ino1, Inositol-3-phosphate synthase, Mycolicibacterium smegmatis [A0R7G6]

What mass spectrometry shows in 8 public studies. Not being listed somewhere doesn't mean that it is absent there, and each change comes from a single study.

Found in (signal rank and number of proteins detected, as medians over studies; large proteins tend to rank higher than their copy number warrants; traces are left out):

  cultured cells: rank 400 of 2800 (7 studies, 40 to 1500)

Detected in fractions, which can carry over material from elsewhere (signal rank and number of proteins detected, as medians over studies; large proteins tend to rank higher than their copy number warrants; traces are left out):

  cultured cells, soluble fraction: rank 38 of 1600 (1 study)

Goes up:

  Mycolicibacterium smegmatis mc2155 altRP deletion mutant complemented with altRP in trans cultures vs Mycolicibacterium smegmatis mc2155 altRP operon deletion mutant cultures | altRP complement vs ΔaltRP mutant, both zinc-limited | 3.1-fold (n=3)

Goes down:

  Mycolicibacterium smegmatis MC2 155 cultures grown in 7H9 medium | heat shock 45 °C for 3 h vs 37 °C, wild type | 1.7-fold (n=3)